# G3NGJ4, Protein S100 in Gasterosteus aculeatus

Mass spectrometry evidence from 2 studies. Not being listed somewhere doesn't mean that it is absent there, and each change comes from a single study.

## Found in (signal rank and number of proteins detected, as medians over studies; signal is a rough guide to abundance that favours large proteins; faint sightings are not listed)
* body cavity fluid | #94 of 150 (1 study)
* body cavity fluid (Gasterosteus aculeatus with Schistocephalus solidus) | #120 of 180 (1 study)
* gill | #560 of 1200 (1 study)